== Lsm1 (U6 snRNA-associated Sm-like protein LSm1) in Rattus norvegicus [D3ZWB1] ==

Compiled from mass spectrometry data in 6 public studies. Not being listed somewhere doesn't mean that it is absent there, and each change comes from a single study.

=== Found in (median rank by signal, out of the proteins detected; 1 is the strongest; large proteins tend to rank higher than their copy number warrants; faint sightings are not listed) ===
- atrial cardiomyocytes; #2200 of 4400 (1 study)
- cardiomyocytes; #2200 of 4000 (1 study)
- PC12 cells; #2400 of 3900 (1 study)
- heart; #2800 of 4600 (1 study)
- NR8383 cells; #3400 of 6000 (1 study)
- bone marrow mesenchymal stromal cells; #4000 of 7300 (1 study)